**Large ribosomal subunit protein uL1 (rpl1) in Methanococcus maripaludis**

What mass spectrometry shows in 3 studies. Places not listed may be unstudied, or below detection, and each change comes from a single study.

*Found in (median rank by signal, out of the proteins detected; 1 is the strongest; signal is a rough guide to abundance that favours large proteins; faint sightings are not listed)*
cultured cells [#92 of 730 (3 studies, 57 to 110)]
cultured cells (Methanococcus maripaludis with Desulfovibrio vulgaris) [#210 of 3000 (1 study)]

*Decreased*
HR2 coculture sample 1000 vs ancestral coculture, in syntrophic coculture of Methanococcus maripaludis and Desulfovibrio vulgaris: 1.9-fold (n=5)